Saccharomyces cerevisiae CBK1 – Serine/threonine-protein kinase CBK1

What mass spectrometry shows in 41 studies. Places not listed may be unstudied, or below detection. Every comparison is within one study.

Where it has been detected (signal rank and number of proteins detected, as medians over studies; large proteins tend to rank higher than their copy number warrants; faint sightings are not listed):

cultured cells; rank 2100 of 3800 (34 studies, middle half 1800 to 2400)

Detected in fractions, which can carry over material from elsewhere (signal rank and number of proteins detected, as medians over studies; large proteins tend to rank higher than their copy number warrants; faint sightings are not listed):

cultured cells, crude membranes; rank 740 of 3500 (1 study)
cultured cells, carbonate-washed membranes; rank 710 of 2900 (1 study)
cultured cells, chromatin; rank 1200 of 4600 (1 study)

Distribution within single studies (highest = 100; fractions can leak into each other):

fractions of cultured cells: carbonate-washed membranes 100, ER membranes, Rtn1 immunoisolation 95, crude membranes 91, whole 50

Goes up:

wild-type Saccharomyces cerevisiae cells grown in SCD medium; tunicamycin (4 h) vs untreated: 1.7× (n=4)
soluble fraction of Saccharomyces cerevisiae cultures; 46 °C for 10 min vs 25 °C: 4× (n=3)
Saccharomyces cerevisiae cells; Hsf1 depletion with Msn2/Msn4 deletion vs wild type, at 37 °C for 60 min: 1.6× (n=3)
whole-cell homogenate of Saccharomyces cerevisiae (strain SSY122) cells grown in SCD medium; 8 mM DTT (2 h) vs untreated: 1.6× (n=3)
mitochondria isolated from Saccharomyces cerevisiae YPH499 cells; 37 °C vs 23 °C in wild type: 1.8× (n=4)

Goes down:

clarified lysate of Saccharomyces cerevisiae BY4742 cells from log-phase culture; desiccated and rehydrated soluble fraction vs total lysate: 1.9× (n=3)

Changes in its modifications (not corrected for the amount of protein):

S174 phosphorylation (P53894): Saccharomyces cerevisiae cells grown in synthetic dextrose complete medium; rapamycin for 1 h vs untreated, in npr1 deletion cells: 1.6× lower (n=3)
S63 phosphorylation (P53894): Saccharomyces cerevisiae BY4741 cells; starvation vs exponential growth: 1.5× lower (n=2)
S66 phosphorylation (P53894): Saccharomyces cerevisiae cells grown in SD medium; 8 days of starvation vs exponential growth, both untreated: 2.7× lower (n=3)
S66 phosphorylation (P53894): Saccharomyces cerevisiae BY4741 cells; starvation vs exponential growth: 1.5× lower (n=2)
S711 phosphorylation (P53894): Saccharomyces cerevisiae wild-type cells grown in synthetic dextrose complete medium; nitrogen starvation vs exponential growth, wild type: 1.5× lower (n=6)
T751 phosphorylation (P53894): Saccharomyces cerevisiae BY4741 cells; starvation vs exponential growth: quantified only in Exponential (n=2)